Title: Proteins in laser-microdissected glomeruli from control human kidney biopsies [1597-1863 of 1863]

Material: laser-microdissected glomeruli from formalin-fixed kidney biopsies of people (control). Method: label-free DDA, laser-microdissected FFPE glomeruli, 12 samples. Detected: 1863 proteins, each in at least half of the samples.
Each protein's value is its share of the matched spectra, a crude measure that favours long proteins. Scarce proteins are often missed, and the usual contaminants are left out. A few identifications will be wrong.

- PIR Pirin; 61 ppm, detected in 10 of 12
- SSR1 Translocon-associated protein subunit alpha; 61 ppm, detected in 10 of 12
- CST3 Cystatin-C; 61 ppm, detected in 9 of 12
- CPNE2 Copine-2; 60 ppm, detected in 9 of 12
- DAAM2 Disheveled-associated activator of morphogenesis 2; 60 ppm, detected in 8 of 12
- ECM1 Extracellular matrix protein 1; 60 ppm, detected in 9 of 12
- UBE2I SUMO-conjugating enzyme UBC9; 60 ppm, detected in 9 of 12
- GAK Cyclin-G-associated kinase; 60 ppm, detected in 10 of 12
- RCN1 Reticulocalbin-1; 60 ppm, detected in 8 of 12
- PIPSL/PSMD4 Putative PIP5K1A and PSMD4-like protein; 60 ppm, detected in 7 of 12
- XPNPEP1 Xaa-Pro aminopeptidase 1; 59 ppm, detected in 8 of 12
- FARSA Phenylalanine--tRNA ligase alpha subunit; 59 ppm, detected in 8 of 12
- DCTN3 Dynactin subunit 3; 59 ppm, detected in 8 of 12
- TXNDC12 Thioredoxin domain-containing protein 12; 59 ppm, detected in 10 of 12
- MAT2B Methionine adenosyltransferase 2 subunit beta; 59 ppm, detected in 10 of 12
- ACSM2B Acyl-coenzyme A synthetase ACSM2B, mitochondrial; 59 ppm, detected in 7 of 12
- ANKFY1 Rabankyrin-5; 59 ppm, detected in 8 of 12
- DUT Deoxyuridine 5'-triphosphate nucleotidohydrolase, mitochondrial; 59 ppm, detected in 8 of 12
- ERP29 Endoplasmic reticulum resident protein 29; 59 ppm, detected in 8 of 12
- ALDH16A1 Aldehyde dehydrogenase family 16 member A1; 59 ppm, detected in 7 of 12
- SKP1 S-phase kinase-associated protein 1; 58 ppm, detected in 10 of 12
- TM9SF3 Transmembrane 9 superfamily member 3; 58 ppm, detected in 10 of 12
- EIF2AK2 Interferon-induced, double-stranded RNA-activated protein kinase; 58 ppm, detected in 10 of 12
- SACM1L Phosphatidylinositol-3-phosphatase SAC1; 58 ppm, detected in 9 of 12
- STXBP1 Syntaxin-binding protein 1; 58 ppm, detected in 9 of 12
- PLPBP Pyridoxal phosphate homeostasis protein; 58 ppm, detected in 7 of 12
- LRRFIP1/LRRFIP2 Leucine-rich repeat flightless-interacting protein 1; 58 ppm, detected in 9 of 12
- NPR1 Atrial natriuretic peptide receptor 1; 58 ppm, detected in 8 of 12
- PREP Prolyl endopeptidase; 58 ppm, detected in 9 of 12
- SFN 14-3-3 protein sigma; 58 ppm, detected in 9 of 12
- NCK2/NCK1 Cytoplasmic protein NCK2; 58 ppm, detected in 8 of 12
- BUB3 Mitotic checkpoint protein BUB3; 57 ppm, detected in 9 of 12
- CDKN1C Cyclin-dependent kinase inhibitor 1C; 57 ppm, detected in 8 of 12
- MAT2A/MAT1A S-adenosylmethionine synthase isoform type-2; 57 ppm, detected in 8 of 12
- SYNGR2 Synaptogyrin-2; 56 ppm, detected in 8 of 12
- IGKV2-28/IGKV2-40/IGKV2D-40/… Immunoglobulin kappa variable 2-28; 56 ppm, detected in 9 of 12
- MTSS2 Protein MTSS 2; 56 ppm, detected in 8 of 12
- RPL32 Large ribosomal subunit protein eL32; 56 ppm, detected in 7 of 12
- IGHV3-74/IGHV3-66/IGHV3-53 Immunoglobulin heavy variable 3-74; 56 ppm, detected in 7 of 12
- ACTBL2 Beta-actin-like protein 2; 55 ppm, detected in 9 of 12
- PUF60 Poly(U)-binding-splicing factor PUF60; 55 ppm, detected in 9 of 12
- ATOX1 Copper transport protein ATOX1; 55 ppm, detected in 8 of 12
- HMGCL Hydroxymethylglutaryl-CoA lyase, mitochondrial; 55 ppm, detected in 9 of 12
- ZC3HAV1 Zinc finger CCCH-type antiviral protein 1; 55 ppm, detected in 9 of 12
- EFEMP1 EGF-containing fibulin-like extracellular matrix protein 1; 55 ppm, detected in 8 of 12
- SNRPA U1 small nuclear ribonucleoprotein A; 55 ppm, detected in 8 of 12
- NUCKS1 Nuclear ubiquitous casein and cyclin-dependent kinase substrate 1; 54 ppm, detected in 9 of 12
- TSPO Translocator protein; 54 ppm, detected in 8 of 12
- EIF3J Eukaryotic translation initiation factor 3 subunit J; 54 ppm, detected in 8 of 12
- CBR3 Carbonyl reductase [NADPH] 3; 54 ppm, detected in 9 of 12
- IGLV1-44/IGLV1-47 Immunoglobulin lambda variable 1-44; 54 ppm, detected in 9 of 12
- CCDC22 Coiled-coil domain-containing protein 22; 54 ppm, detected in 7 of 12
- PDCD10 Programmed cell death protein 10; 53 ppm, detected in 9 of 12
- AIP AH receptor-interacting protein; 53 ppm, detected in 9 of 12
- HAAO 3-hydroxyanthranilate 3,4-dioxygenase; 53 ppm, detected in 6 of 12
- HSD17B11 Estradiol 17-beta-dehydrogenase 11; 53 ppm, detected in 9 of 12
- OCIAD1 OCIA domain-containing protein 1; 52 ppm, detected in 8 of 12
- UGDH UDP-glucose 6-dehydrogenase; 52 ppm, detected in 6 of 12
- PYGL Glycogen phosphorylase, liver form; 52 ppm, detected in 8 of 12
- IGHV1-69D/IGHV1-3/IGHV1-69/… Immunoglobulin heavy variable 1-69D; 52 ppm, detected in 9 of 12
- SRSF9 Serine/arginine-rich splicing factor 9; 52 ppm, detected in 9 of 12
- CPPED1 Serine/threonine-protein phosphatase CPPED1; 52 ppm, detected in 9 of 12
- MAP2 Microtubule-associated protein 2; 52 ppm, detected in 7 of 12
- ECPAS Proteasome adapter and scaffold protein ECM29; 52 ppm, detected in 8 of 12
- ARL6IP6 ADP-ribosylation factor-like protein 6-interacting protein 6; 52 ppm, detected in 9 of 12
- EEF1E1 Eukaryotic translation elongation factor 1 epsilon-1; 52 ppm, detected in 9 of 12
- RBP5 Retinol-binding protein 5; 52 ppm, detected in 7 of 12
- PPFIBP1/PPFIBP2 Liprin-beta-1; 51 ppm, detected in 8 of 12
- ARHGEF7/ARHGEF6 Rho guanine nucleotide exchange factor 7; 51 ppm, detected in 9 of 12
- FAU Ubiquitin-like FUBI-ribosomal protein eS30 fusion protein; 51 ppm, detected in 9 of 12
- NIF3L1 NIF3-like protein 1; 51 ppm, detected in 9 of 12
- PSMF1 Proteasome inhibitor PI31 subunit; 51 ppm, detected in 7 of 12
- CSDE1 Cold shock domain-containing protein E1; 51 ppm, detected in 7 of 12
- NDUFA5 NADH dehydrogenase [ubiquinone] 1 alpha subcomplex subunit 5; 51 ppm, detected in 8 of 12
- EDF1 Endothelial differentiation-related factor 1; 51 ppm, detected in 8 of 12
- PLEKHO2 Pleckstrin homology domain-containing family O member 2; 51 ppm, detected in 9 of 12
- TM9SF2 Transmembrane 9 superfamily member 2; 50 ppm, detected in 7 of 12
- GATD1 Glutamine amidotransferase-like class 1 domain-containing protein 1; 50 ppm, detected in 9 of 12
- THY1 Thy-1 membrane glycoprotein; 50 ppm, detected in 7 of 12
- CNPY2 Protein canopy homolog 2; 50 ppm, detected in 9 of 12
- LONP1 Lon protease homolog, mitochondrial; 49 ppm, detected in 8 of 12
- ECHDC3 Enoyl-CoA hydratase domain-containing protein 3, mitochondrial; 49 ppm, detected in 7 of 12
- ANK1 Ankyrin-1; 49 ppm, detected in 6 of 12
- PALM Paralemmin-1; 49 ppm, detected in 7 of 12
- SCOC Short coiled-coil protein; 48 ppm, detected in 8 of 12
- GPS1 COP9 signalosome complex subunit 1; 48 ppm, detected in 7 of 12
- PCYT2 Ethanolamine-phosphate cytidylyltransferase; 48 ppm, detected in 8 of 12
- UBR4 E3 ubiquitin-protein ligase UBR4; 48 ppm, detected in 8 of 12
- PTRHD1 Putative peptidyl-tRNA hydrolase PTRHD1; 48 ppm, detected in 8 of 12
- IAH1 Isoamyl acetate-hydrolyzing esterase 1 homolog; 48 ppm, detected in 8 of 12
- FARSB Phenylalanine--tRNA ligase beta subunit; 47 ppm, detected in 7 of 12
- SERPINA5 Plasma serine protease inhibitor; 47 ppm, detected in 8 of 12
- ACBD3 Golgi resident protein GCP60; 47 ppm, detected in 8 of 12
- HOOK3 Protein Hook homolog 3; 47 ppm, detected in 8 of 12
- VDAC3 Non-selective voltage-gated ion channel VDAC3; 47 ppm, detected in 8 of 12
- HSD17B8 (3R)-3-hydroxyacyl-CoA dehydrogenase; 47 ppm, detected in 8 of 12
- NEB Nebulin; 47 ppm, detected in 7 of 12
- DHRS4L1/DHRS4L2/DHRS4 Putative dehydrogenase/reductase SDR family member 4-like 1; 46 ppm, detected in 8 of 12
- PFDN1 Prefoldin subunit 1; 46 ppm, detected in 8 of 12
- DOCK5 Dedicator of cytokinesis protein 5; 46 ppm, detected in 7 of 12
- PCDH1 Protocadherin-1; 46 ppm, detected in 7 of 12
- NUDT16 U8 snoRNA-decapping enzyme; 46 ppm, detected in 8 of 12
- SCRN1 Secernin-1; 46 ppm, detected in 6 of 12
- WASHC4 WASH complex subunit 4; 46 ppm, detected in 7 of 12
- RECQL ATP-dependent DNA helicase Q1; 46 ppm, detected in 8 of 12
- GK2 Glycerol kinase 2; 46 ppm, detected in 8 of 12
- CHMP2A Charged multivesicular body protein 2a; 46 ppm, detected in 6 of 12
- PDAP1 28 kDa heat- and acid-stable phosphoprotein; 46 ppm, detected in 8 of 12
- NDUFV2 NADH dehydrogenase [ubiquinone] flavoprotein 2, mitochondrial; 45 ppm, detected in 8 of 12
- CORO7 Coronin-7; 45 ppm, detected in 7 of 12
- RPA3 Replication protein A 14 kDa subunit; 45 ppm, detected in 8 of 12
- CYBRD1 Plasma membrane ascorbate-dependent reductase CYBRD1; 45 ppm, detected in 8 of 12
- HNMT Histamine N-methyltransferase; 45 ppm, detected in 6 of 12
- CPQ Carboxypeptidase Q; 45 ppm, detected in 7 of 12
- FMNL3/FMNL2 Formin-like protein 3; 44 ppm, detected in 8 of 12
- LYPLAL1 Lysophospholipase-like protein 1; 44 ppm, detected in 7 of 12
- GNPDA1 Glucosamine-6-phosphate deaminase 1; 44 ppm, detected in 6 of 12
- ALDH5A1 Succinate-semialdehyde dehydrogenase, mitochondrial; 44 ppm, detected in 8 of 12
- STMN1 Stathmin; 44 ppm, detected in 7 of 12
- IGKV3-7/IGKV3D-7/IGKV3-15 Probable non-functional immunoglobulin kappa variable 3-7; 44 ppm, detected in 8 of 12
- PTPN11 Tyrosine-protein phosphatase non-receptor type 11; 44 ppm, detected in 8 of 12
- GAA Lysosomal alpha-glucosidase; 44 ppm, detected in 8 of 12
- ARF5 ADP-ribosylation factor 5; 44 ppm, detected in 7 of 12
- CROCC Rootletin; 44 ppm, detected in 8 of 12
- CACNA2D1 Voltage-dependent calcium channel subunit alpha-2/delta-1; 44 ppm, detected in 6 of 12
- RAP2A/RAP2B Ras-related protein Rap-2a; 44 ppm, detected in 7 of 12
- TBCEL Tubulin-specific chaperone cofactor E-like protein; 44 ppm, detected in 7 of 12
- PRH1 Salivary acidic proline-rich phosphoprotein 1/2; 43 ppm, detected in 6 of 12
- LUC7L3 Luc7-like protein 3; 43 ppm, detected in 8 of 12
- H2AC21 Histone H2A type 2-B; 43 ppm, detected in 8 of 12
- CD99L2 CD99 antigen-like protein 2; 43 ppm, detected in 8 of 12
- FKBP9/FKBP9P1 Peptidyl-prolyl cis-trans isomerase FKBP9; 43 ppm, detected in 8 of 12
- MPDZ Multiple PDZ domain protein; 42 ppm, detected in 6 of 12
- NDUFS4 NADH dehydrogenase [ubiquinone] iron-sulfur protein 4, mitochondrial; 42 ppm, detected in 8 of 12
- RPS15 Small ribosomal subunit protein uS19; 42 ppm, detected in 8 of 12
- UGT2B11/UGT2B7/UGT2B10 UDP-glucuronosyltransferase 2B11; 41 ppm, detected in 6 of 12
- EIF5 Eukaryotic translation initiation factor 5; 41 ppm, detected in 7 of 12
- PHGDH D-3-phosphoglycerate dehydrogenase; 41 ppm, detected in 6 of 12
- UBTF Nucleolar transcription factor 1; 41 ppm, detected in 7 of 12
- SERPINF2 Alpha-2-antiplasmin; 41 ppm, detected in 7 of 12
- HGS Hepatocyte growth factor-regulated tyrosine kinase substrate; 40 ppm, detected in 7 of 12
- NMT2/NMT1 Glycylpeptide N-tetradecanoyltransferase 2; 40 ppm, detected in 7 of 12
- BHMT2 S-methylmethionine--homocysteine S-methyltransferase BHMT2; 40 ppm, detected in 6 of 12
- HLA-DPB1 HLA class II histocompatibility antigen, DP beta 1 chain; 40 ppm, detected in 6 of 12
- IGFALS Insulin-like growth factor-binding protein complex acid labile subunit; 40 ppm, detected in 6 of 12
- EML3 Echinoderm microtubule-associated protein-like 3; 39 ppm, detected in 7 of 12
- ELOC Elongin-C; 39 ppm, detected in 7 of 12
- SEC23B Protein transport protein Sec23B; 39 ppm, detected in 7 of 12
- RAB13 Ras-related protein Rab-13; 39 ppm, detected in 7 of 12
- SLC25A12 Electrogenic aspartate/glutamate antiporter SLC25A12, mitochondrial; 39 ppm, detected in 7 of 12
- PFDN5 Prefoldin subunit 5; 39 ppm, detected in 7 of 12
- DCTN4 Dynactin subunit 4; 39 ppm, detected in 7 of 12
- NDUFA8 NADH dehydrogenase [ubiquinone] 1 alpha subcomplex subunit 8; 38 ppm, detected in 6 of 12
- PSPC1 Paraspeckle component 1; 38 ppm, detected in 7 of 12
- UNC45A Protein unc-45 homolog A; 38 ppm, detected in 6 of 12
- IGKV4-1 Immunoglobulin kappa variable 4-1; 38 ppm, detected in 7 of 12
- NDUFB8 NADH dehydrogenase [ubiquinone] 1 beta subcomplex subunit 8, mitochondrial; 38 ppm, detected in 7 of 12
- NUMB Protein numb homolog; 38 ppm, detected in 7 of 12
- ITGA5 Integrin alpha-5; 38 ppm, detected in 6 of 12
- CSK Tyrosine-protein kinase CSK; 38 ppm, detected in 7 of 12
- SNRPF Small nuclear ribonucleoprotein F; 38 ppm, detected in 7 of 12
- HEBP2 Heme-binding protein 2; 38 ppm, detected in 6 of 12
- SLC2A1 Solute carrier family 2, facilitated glucose transporter member 1; 37 ppm, detected in 7 of 12
- ERMP1 Endoplasmic reticulum metallopeptidase 1; 37 ppm, detected in 6 of 12
- WASHC2A/WASHC2C WASH complex subunit 2A; 37 ppm, detected in 6 of 12
- EIF3G Eukaryotic translation initiation factor 3 subunit G; 37 ppm, detected in 7 of 12
- NUDC Nuclear migration protein nudC; 37 ppm, detected in 7 of 12
- CXADR Coxsackievirus and adenovirus receptor; 37 ppm, detected in 7 of 12
- SUGT1 Protein SGT1 homolog; 37 ppm, detected in 7 of 12
- RPL38 Large ribosomal subunit protein eL38; 37 ppm, detected in 7 of 12
- PRPSAP2/PRPSAP1 Phosphoribosyl pyrophosphate synthase-associated protein 2; 37 ppm, detected in 6 of 12
- RTCA RNA 3'-terminal phosphate cyclase; 37 ppm, detected in 7 of 12
- IGHV3-23/IGHV3-30/IGHV3-30-5 Immunoglobulin heavy variable 3-23; 37 ppm, detected in 7 of 12
- ERO1B/ERO1A ERO1-like protein beta; 37 ppm, detected in 6 of 12
- UBAP2L Ubiquitin-associated protein 2-like; 36 ppm, detected in 7 of 12
- DAD1 Dolichyl-diphosphooligosaccharide--protein glycosyltransferase subunit DAD1; 36 ppm, detected in 6 of 12
- RPA1 Replication protein A 70 kDa DNA-binding subunit; 36 ppm, detected in 7 of 12
- FTO Alpha-ketoglutarate-dependent dioxygenase FTO; 36 ppm, detected in 7 of 12
- COPE Coatomer subunit epsilon; 36 ppm, detected in 6 of 12
- ACAD9 Complex I assembly factor ACAD9, mitochondrial; 36 ppm, detected in 7 of 12
- BAIAP2 BAR/IMD domain-containing adapter protein 2; 36 ppm, detected in 7 of 12
- ELANE Neutrophil elastase; 36 ppm, detected in 6 of 12
- ARHGEF16 Rho guanine nucleotide exchange factor 16; 36 ppm, detected in 7 of 12
- EFTUD2 116 kDa U5 small nuclear ribonucleoprotein component; 36 ppm, detected in 6 of 12
- DCTD Deoxycytidylate deaminase; 36 ppm, detected in 6 of 12
- CD46 Membrane cofactor protein; 36 ppm, detected in 7 of 12
- PAK2 Serine/threonine-protein kinase PAK 2; 35 ppm, detected in 6 of 12
- NUP62 Nuclear pore glycoprotein p62; 35 ppm, detected in 7 of 12
- ACSL4/ACSL3 Long-chain-fatty-acid--CoA ligase 4; 35 ppm, detected in 7 of 12
- PAICS Bifunctional phosphoribosylaminoimidazole carboxylase/phosphoribosylaminoimidazole succinocarboxamide synthetase; 35 ppm, detected in 7 of 12
- PDCD5 Programmed cell death protein 5; 35 ppm, detected in 7 of 12
- AKR1D1 Aldo-keto reductase family 1 member D1; 35 ppm, detected in 7 of 12
- MTCH1 Mitochondrial carrier homolog 1; 35 ppm, detected in 7 of 12
- RDH14 Retinol dehydrogenase 14; 35 ppm, detected in 7 of 12
- SNU13 NHP2-like protein 1; 35 ppm, detected in 6 of 12
- MRPL12 Large ribosomal subunit protein bL12m; 35 ppm, detected in 7 of 12
- GIMAP7 GTPase IMAP family member 7; 35 ppm, detected in 7 of 12
- SHMT2 Serine hydroxymethyltransferase, mitochondrial; 35 ppm, detected in 6 of 12
- CDC5L Cell division cycle 5-like protein; 35 ppm, detected in 7 of 12
- GCDH Glutaryl-CoA dehydrogenase, mitochondrial; 35 ppm, detected in 7 of 12
- PRELP Prolargin; 35 ppm, detected in 7 of 12
- ATP6V0D1 V-type proton ATPase subunit d 1; 35 ppm, detected in 7 of 12
- RPL37A Large ribosomal subunit protein eL43; 35 ppm, detected in 7 of 12
- PRPF31 U4/U6 small nuclear ribonucleoprotein Prp31; 35 ppm, detected in 7 of 12
- CHCHD2P9/CHCHD2 Putative coiled-coil-helix-coiled-coil-helix domain-containing protein CHCHD2P9, mitochondrial; 35 ppm, detected in 7 of 12
- BTF3L4 Transcription factor BTF3 homolog 4; 35 ppm, detected in 7 of 12
- OPTN Optineurin; 34 ppm, detected in 7 of 12
- NDUFA6 NADH dehydrogenase [ubiquinone] 1 alpha subcomplex subunit 6; 34 ppm, detected in 7 of 12
- LRRC59 Leucine-rich repeat-containing protein 59; 34 ppm, detected in 7 of 12
- ENSA/ARPP19 Alpha-endosulfine; 34 ppm, detected in 6 of 12
- CUL2 Cullin-2; 34 ppm, detected in 6 of 12
- SPP2 Secreted phosphoprotein 24; 33 ppm, detected in 6 of 12
- GNG11/GNGT1 Guanine nucleotide-binding protein G(I)/G(S)/G(O) subunit gamma-11; 33 ppm, detected in 6 of 12
- RAB8B Ras-related protein Rab-8B; 33 ppm, detected in 6 of 12
- LXN Latexin; 33 ppm, detected in 6 of 12
- KGD4 Alpha-ketoglutarate dehydrogenase component 4; 32 ppm, detected in 6 of 12
- LIMCH1 LIM and calponin homology domains-containing protein 1; 32 ppm, detected in 6 of 12
- PPP1CA Serine/threonine-protein phosphatase PP1-alpha catalytic subunit; 32 ppm, detected in 6 of 12
- SRRM2 Serine/arginine repetitive matrix protein 2; 32 ppm, detected in 6 of 12
- SH3GL1/SH3GL2 Endophilin-A2; 32 ppm, detected in 6 of 12
- SRP68 Signal recognition particle subunit SRP68; 32 ppm, detected in 6 of 12
- GRN Progranulin; 32 ppm, detected in 6 of 12
- MGP Matrix Gla protein; 32 ppm, detected in 6 of 12
- EXT2 Exostosin-2; 31 ppm, detected in 6 of 12
- ADPRS ADP-ribosylhydrolase ARH3; 31 ppm, detected in 6 of 12
- RNPS1 RNA-binding protein with serine-rich domain 1; 31 ppm, detected in 6 of 12
- EIF4G2 Eukaryotic translation initiation factor 4 gamma 2; 31 ppm, detected in 6 of 12
- TSC22D2/TSC22D1/TSC22D3 TSC22 domain family protein 2; 31 ppm, detected in 6 of 12
- CHP1 Calcineurin B homologous protein 1; 31 ppm, detected in 6 of 12
- AGFG1 Arf-GAP domain and FG repeat-containing protein 1; 31 ppm, detected in 6 of 12
- BZW1 eIF5-mimic protein 2; 30 ppm, detected in 6 of 12
- FECH Ferrochelatase, mitochondrial; 30 ppm, detected in 6 of 12
- ARHGEF2 Rho guanine nucleotide exchange factor 2; 30 ppm, detected in 6 of 12
- COL3A1 Collagen alpha-1(III) chain; 30 ppm, detected in 6 of 12
- SCP2 Sterol carrier protein 2; 30 ppm, detected in 6 of 12
- WASHC5 WASH complex subunit 5; 30 ppm, detected in 6 of 12
- TUBA1C Tubulin alpha-1C chain; 30 ppm, detected in 6 of 12
- SPTBN4 Spectrin beta chain, non-erythrocytic 4; 30 ppm, detected in 6 of 12
- CZIB CXXC motif containing zinc binding protein; 30 ppm, detected in 6 of 12
- BAG3 BAG family molecular chaperone regulator 3; 30 ppm, detected in 6 of 12
- LMAN2 Vesicular integral-membrane protein VIP36; 30 ppm, detected in 6 of 12
- CTSA Lysosomal protective protein; 30 ppm, detected in 6 of 12
- SF3B4 Splicing factor 3B subunit 4; 30 ppm, detected in 6 of 12
- TFAM Transcription factor A, mitochondrial; 30 ppm, detected in 6 of 12
- HS1BP3 HCLS1-binding protein 3; 29 ppm, detected in 6 of 12
- ANP32B Acidic leucine-rich nuclear phosphoprotein 32 family member B; 29 ppm, detected in 6 of 12
- RCN2 Reticulocalbin-2; 29 ppm, detected in 6 of 12
- AZU1 Azurocidin; 29 ppm, detected in 6 of 12
- MARCKSL1 MARCKS-related protein; 29 ppm, detected in 6 of 12
- CDC42EP4 Cdc42 effector protein 4; 29 ppm, detected in 6 of 12
- FMR1 Fragile X messenger ribonucleoprotein 1; 29 ppm, detected in 6 of 12
- ATL1 Atlastin-1; 29 ppm, detected in 6 of 12
- VPS45 Vacuolar protein sorting-associated protein 45; 29 ppm, detected in 6 of 12
- FKBP4 Peptidyl-prolyl cis-trans isomerase FKBP4; 29 ppm, detected in 6 of 12
- GPC6 Glypican-6; 28 ppm, detected in 6 of 12
- PSMD9 26S proteasome non-ATPase regulatory subunit 9; 28 ppm, detected in 6 of 12
- FDPS Farnesyl pyrophosphate synthase; 28 ppm, detected in 6 of 12
- CAMP Cathelicidin antimicrobial peptide; 28 ppm, detected in 6 of 12
- TAF15 TATA-binding protein-associated factor 2N; 28 ppm, detected in 6 of 12
- IPO5 Importin-5; 28 ppm, detected in 6 of 12
- FAF2 FAS-associated factor 2; 28 ppm, detected in 6 of 12
- PFDN6 Prefoldin subunit 6; 28 ppm, detected in 6 of 12
- NDUFS7 NADH dehydrogenase [ubiquinone] iron-sulfur protein 7, mitochondrial; 28 ppm, detected in 6 of 12
- CNBP CCHC-type zinc finger nucleic acid binding protein; 27 ppm, detected in 6 of 12
- CTSC Dipeptidyl peptidase 1; 27 ppm, detected in 6 of 12
- CDKN1B Cyclin-dependent kinase inhibitor 1B; 27 ppm, detected in 6 of 12
- CISD1 CDGSH iron-sulfur domain-containing protein 1; 27 ppm, detected in 6 of 12